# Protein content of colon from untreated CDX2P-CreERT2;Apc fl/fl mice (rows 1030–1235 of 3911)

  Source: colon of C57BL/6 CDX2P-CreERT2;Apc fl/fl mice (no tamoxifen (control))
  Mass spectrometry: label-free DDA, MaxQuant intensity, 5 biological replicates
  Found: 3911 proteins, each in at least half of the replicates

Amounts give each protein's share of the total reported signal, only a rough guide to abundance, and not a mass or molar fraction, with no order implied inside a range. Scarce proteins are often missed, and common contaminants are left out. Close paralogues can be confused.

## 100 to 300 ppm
gene_name,protein
Abcc3,ATP-binding cassette sub-family C member 3
Arhgdib,Rho GDP-dissociation inhibitor 2
Epb41l2,Band 4.1-like protein 2
Ephx1,Epoxide hydrolase 1
Gatd3,"Glutamine amidotransferase-like class 1 domain-containing protein 3, mitochondrial"
Hsd3b3/Hsd3b6,3 beta-hydroxysteroid dehydrogenase/Delta 5-->4-isomerase type 3
Isoc1,Isochorismatase domain-containing protein 1
Mcm6,DNA replication licensing factor MCM6
Pgm3,Phosphoacetylglucosamine mutase
Septin11,Septin-11
Shmt2,"Serine hydroxymethyltransferase, mitochondrial"
Snrpb/Snrpn,Small nuclear ribonucleoprotein-associated protein B

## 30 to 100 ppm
gene,protein_name
Abat,"4-aminobutyrate aminotransferase, mitochondrial"
Acad9,"Complex I assembly factor ACAD9, mitochondrial"
Acat2,"Acetyl-CoA acetyltransferase, cytosolic"
Acsl1,Long-chain-fatty-acid--CoA ligase 1
Acss2,"Acetyl-coenzyme A synthetase, cytoplasmic"
Ak1,Adenylate kinase isoenzyme 1
Aldh16a1,Aldehyde dehydrogenase family 16 member A1
Aldh3a1,"Aldehyde dehydrogenase, dimeric NADP-preferring"
Aldh6a1,"Methylmalonate-semialdehyde/malonate-semialdehyde dehydrogenase [acylating], mitochondrial"
Anp32e,Acidic leucine-rich nuclear phosphoprotein 32 family member E
Ap1m2,AP-1 complex subunit mu-2
Apex1,DNA repair nuclease/redox regulator APEX1
Api5,Apoptosis inhibitor 5
Apmap,Adipocyte plasma membrane-associated protein
Arf5,ADP-ribosylation factor 5
Arl1,ADP-ribosylation factor-like protein 1
Asah1,Acid ceramidase
Atox1,Copper transport protein ATOX1
Atp2b4,Plasma membrane calcium-transporting ATPase 4
Atp6v1b2,"V-type proton ATPase subunit B, brain isoform"
Bcat2,"Branched-chain-amino-acid aminotransferase, mitochondrial"
Bgn,Biglycan
Blvra,Biliverdin reductase A
Bub3,Mitotic checkpoint protein BUB3
C1qbp,"Complement component 1 Q subcomponent-binding protein, mitochondrial"
Cacybp,Calcyclin-binding protein
Camk2d,Calcium/calmodulin-dependent protein kinase type II subunit delta
Carhsp1,Calcium-regulated heat stable protein 1
Casp7,Caspase-7
Cbs,Cystathionine beta-synthase
Cd74,H-2 class II histocompatibility antigen gamma chain
Cdc37,Hsp90 co-chaperone Cdc37
Cenpv,Centromere protein V
Ces1c,Carboxylesterase 1C
Cfl2,Cofilin-2
Cgn,Cingulin
Chmp4b,Charged multivesicular body protein 4b
Cisd1,CDGSH iron-sulfur domain-containing protein 1
Cluh,Clustered mitochondria protein homolog
Cnn3,Calponin-3
Cnnm4,Metal transporter CNNM4
Cnpy2,Protein canopy homolog 2
Comt,Catechol O-methyltransferase
Crk,Adapter molecule crk
Csde1,Cold shock domain-containing protein E1
Ctbp1,C-terminal-binding protein 1
Ctsa,Lysosomal protective protein
Ctsc,Dipeptidyl peptidase 1
Cyrib,CYFIP-related Rac1 interactor B
Dazap1,DAZ-associated protein 1
Dhrs4,Dehydrogenase/reductase SDR family member 4
Dnaja1,DnaJ homolog subfamily A member 1
Drosha,Ribonuclease 3
Dsc2,Desmocollin-2
Dtx3l,E3 ubiquitin-protein ligase DTX3L
Dync1i2,Cytoplasmic dynein 1 intermediate chain 2
Dynll1,"Dynein light chain 1, cytoplasmic"
Ech1,"Delta(3,5)-Delta(2,4)-dienoyl-CoA isomerase, mitochondrial"
Ehhadh,Peroxisomal bifunctional enzyme
Eif2a,Eukaryotic translation initiation factor 2A
Eif3k,Eukaryotic translation initiation factor 3 subunit K
Eif5,Eukaryotic translation initiation factor 5
Elob,Elongin-B
Eml2,Echinoderm microtubule-associated protein-like 2
Erp29,Endoplasmic reticulum resident protein 29
Ewsr1,RNA-binding protein EWS
Fabp6,Gastrotropin
Farsa,Phenylalanine--tRNA ligase alpha subunit
Farsb,Phenylalanine--tRNA ligase beta subunit
Fau,Ubiquitin-like FUBI-ribosomal protein eS30 fusion protein
Fgg,Fibrinogen gamma chain
Fkbp3,Peptidyl-prolyl cis-trans isomerase FKBP3
Flot1,Flotillin-1
Fmo2,Dimethylaniline monooxygenase [N-oxide-forming] 2
Galnt7,N-acetylgalactosaminyltransferase 7
Gc,Vitamin D-binding protein
Gipc2,PDZ domain-containing protein GIPC2
Glrx,Glutaredoxin-1
Glrx3,Glutaredoxin-3
Gmppb,Mannose-1-phosphate guanylyltransferase catalytic subunit beta
Gnai3,Guanine nucleotide-binding protein G(i) subunit alpha-3
Gstk1,Glutathione S-transferase kappa 1
Gstt2,Glutathione S-transferase theta-2
Gusb,Beta-glucuronidase
Helz2,3'-5' exoribonuclease HELZ2
Hmgcs1,"Hydroxymethylglutaryl-CoA synthase, cytoplasmic"
Hp1bp3,Heterochromatin protein 1-binding protein 3
Hpcal1,Hippocalcin-like protein 1
Idi1,Isopentenyl-diphosphate Delta-isomerase 1
Ipo7,Importin-7
Isyna1,Inositol-3-phosphate synthase 1
Itpa,Inosine triphosphate pyrophosphatase
Ivd,"Isovaleryl-CoA dehydrogenase, mitochondrial"
Kank2,KN motif and ankyrin repeat domain-containing protein 2
Khdrbs1,"KH domain-containing, RNA-binding, signal transduction-associated protein 1"
Lbr,Delta(14)-sterol reductase LBR
Lgals3bp,Galectin-3-binding protein
Lman1,Protein ERGIC-53
Lrba,Lipopolysaccharide-responsive and beige-like anchor protein
Mcam,Cell surface glycoprotein MUC18
Mecr,"Enoyl-[acyl-carrier-protein] reductase, mitochondrial"
Mgat4c,"Alpha-1,3-mannosyl-glycoprotein 4-beta-N-acetylglucosaminyltransferase C"
Mgst1,Microsomal glutathione S-transferase 1
Mov10,Putative helicase MOV-10
Mri1,Methylthioribose-1-phosphate isomerase
Mug1,Murinoglobulin-1
Mydgf,Myeloid-derived growth factor
Nap1l1,Nucleosome assembly protein 1-like 1
Napa,Alpha-soluble NSF attachment protein
Nasp,Nuclear autoantigenic sperm protein
Nckap1,Nck-associated protein 1
Ndrg2,Protein NDRG2
Ndufa2,NADH dehydrogenase [ubiquinone] 1 alpha subcomplex subunit 2
Ndufa5,NADH dehydrogenase [ubiquinone] 1 alpha subcomplex subunit 5
Ndufa6,NADH dehydrogenase [ubiquinone] 1 alpha subcomplex subunit 6
Ndufb10,NADH dehydrogenase [ubiquinone] 1 beta subcomplex subunit 10
Ndufs4,"NADH dehydrogenase [ubiquinone] iron-sulfur protein 4, mitochondrial"
Ndufs6,"NADH dehydrogenase [ubiquinone] iron-sulfur protein 6, mitochondrial"
Ndufv2,"NADH dehydrogenase [ubiquinone] flavoprotein 2, mitochondrial"
Niban2,Protein Niban 2
Nid1,Nidogen-1
Nmt1,Glycylpeptide N-tetradecanoyltransferase 1
Nsdhl,"Sterol-4-alpha-carboxylate 3-dehydrogenase, decarboxylating"
Nt5c,"5'(3')-deoxyribonucleotidase, cytosolic type"
Nudc,Nuclear migration protein nudC
Ostf1,Osteoclast-stimulating factor 1
P06330,Ig heavy chain V region AC38 205.12
Pacsin2,Protein kinase C and casein kinase substrate in neurons protein 2
Papss1,Bifunctional 3'-phosphoadenosine 5'-phosphosulfate synthase 1
Pccb,"Propionyl-CoA carboxylase beta chain, mitochondrial"
Pdxk,Pyridoxal kinase
Pgls,6-phosphogluconolactonase
Pgp,Glycerol-3-phosphate phosphatase
Phgdh,D-3-phosphoglycerate dehydrogenase
Plxnb2,Plexin-B2
Ppif,"Peptidyl-prolyl cis-trans isomerase F, mitochondrial"
Ppp1r7,Protein phosphatase 1 regulatory subunit 7
Prkar1a,cAMP-dependent protein kinase type I-alpha regulatory subunit
Prph,Peripherin
Prps2,Ribose-phosphate pyrophosphokinase 2
Psmb6,Proteasome subunit beta type-6
Psmb9,Proteasome subunit beta type-9
Psmd4,26S proteasome non-ATPase regulatory subunit 4
Psmd8,26S proteasome non-ATPase regulatory subunit 8
Ptgr1,Prostaglandin reductase 1
Ptgs1,Prostaglandin G/H synthase 1
Pura,Transcriptional activator protein Pur-alpha
Purb,Transcriptional regulator protein Pur-beta
Pycr3,Pyrroline-5-carboxylate reductase 3
Qdpr,Dihydropteridine reductase
Rab5c,Ras-related protein Rab-5C
Rad23b,UV excision repair protein RAD23 homolog B
Rangap1,Ran GTPase-activating protein 1
Rbbp7,Histone-binding protein RBBP7
Rbm14,RNA-binding protein 14
Rbm39,RNA-binding protein 39
Rcc2,Protein RCC2
Rplp1,Large ribosomal subunit protein P1
Rps29,Small ribosomal subunit protein uS14
RTRAF,"RNA transcription, translation and transport factor protein"
Ruvbl2,RuvB-like 2
S100a10,Protein S100-A10
Sec22b,Vesicle-trafficking protein SEC22b
Sec23a,Protein transport protein Sec23A
Slc25a13,"Electrogenic aspartate/glutamate antiporter SLC25A13, mitochondrial"
Slc25a20,Mitochondrial carnitine/acylcarnitine carrier protein
Smarca5,SWI/SNF-related matrix-associated actin-dependent regulator of chromatin subfamily A member 5
Snrnp70,U1 small nuclear ribonucleoprotein 70 kDa
Snrpd2,Small nuclear ribonucleoprotein Sm D2
Snx3,Sorting nexin-3
Snx6,Sorting nexin-6
Spcs2,Signal peptidase complex subunit 2
Srsf7,Serine/arginine-rich splicing factor 7
Ssr1,Translocon-associated protein subunit alpha
Stmn1,Stathmin
Sub1,Activated RNA polymerase II transcriptional coactivator p15
Tgfb1i1,Transforming growth factor beta-1-induced transcript 1 protein
Tjp2,Tight junction protein 2
Tm9sf3,Transmembrane 9 superfamily member 3
Tm9sf4,Transmembrane 9 superfamily member 4
Tmod3,Tropomodulin-3
Tomm40,Mitochondrial import receptor subunit TOM40 homolog
Top1,DNA topoisomerase 1
Tpp2,Tripeptidyl-peptidase 2
Tpr,Nucleoprotein TPR
Tra2b,Transformer-2 protein homolog beta
Tsn,Translin
Ttc38,Tetratricopeptide repeat protein 38
U2af1,Splicing factor U2AF 35 kDa subunit
U2af2,Splicing factor U2AF 65 kDa subunit
Uchl1,Ubiquitin carboxyl-terminal hydrolase isozyme L1
Xpnpep1,Xaa-Pro aminopeptidase 1
Yars1,"Tyrosine--tRNA ligase, cytoplasmic"
Zyx,Zyxin